fat-4 (Delta(5) fatty acid desaturase fat-4) in Caenorhabditis elegans

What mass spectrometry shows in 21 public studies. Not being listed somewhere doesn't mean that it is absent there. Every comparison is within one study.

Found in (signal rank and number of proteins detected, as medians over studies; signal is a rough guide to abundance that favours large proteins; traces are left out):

- intestine  no. 390 of 2100 (1 study)
- whole animal  no. 1400 of 5000 (3 studies, 1200 to 2200)
- whole body  no. 1600 of 5200 (5 studies, 600 to 3200)
- L4 larva  no. 1600 of 3800 (2 studies, 1100 to 2100)
- gravid adult  no. 1600 of 3400 (1 study)
- larva  no. 1700 of 3300 (1 study)
- whole organism  no. 2000 of 4700 (4 studies, 1200 to 3400)
- young adult  no. 3000 of 5200 (2 studies, 2700 to 3200)

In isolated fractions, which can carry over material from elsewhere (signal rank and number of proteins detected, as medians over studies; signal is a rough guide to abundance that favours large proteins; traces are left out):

- L4 larva, mitochondria  no. 740 of 5900 (1 study)
- whole animal, insoluble fraction  no. 870 of 3900 (1 study)

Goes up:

- whole daf-2(e1370) mutant Caenorhabditis elegans larvae; L3 larvae (exiting dauer) vs dauer larvae: quantified only in L3 larva (n=3)
- young adult Caenorhabditis elegans worms; vhl-1(ok161) mutant vs wild type: 5.1x (n=3)

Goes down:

- whole Caenorhabditis elegans worms; ufd-3 mutant vs wild type: 1.5x (n=3)
- whole adult C. elegans worms; day 5 vs day 1 of adulthood, wild type: 2.5x (n=4)
- whole adult Caenorhabditis elegans worms fed E. coli HT115; adult day 12 vs adult day 2, both control RNAi: 23x (n=5)
- 1-day-old adult Caenorhabditis elegans wild-type worms; cisplatin (300 ug/ml, 6 h) vs untreated: 1.6x (n=4)
- 1-day-old adult Caenorhabditis elegans sek-1 mutant worms; cisplatin (300 ug/ml, 6 h) vs untreated, in sek-1 mutants: 1.7x (n=4)

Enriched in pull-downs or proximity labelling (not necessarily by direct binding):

- streptavidin pull-downs from whole-worm lysates of Caenorhabditis elegans; SUTU-7::TurboID pull-down vs rab-3 promoter TurboID control pull-down: 44x (n=3)

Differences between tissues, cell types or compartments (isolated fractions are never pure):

- Caenorhabditis elegans; gonad vs intestine, single-worm tissue: 110x lower (n=6)
- Caenorhabditis elegans; gonad vs intestine, tissue pooled from five worms: 100x lower (n=4)
- Caenorhabditis elegans; gonad vs intestine: quantified only in intestine (n=3)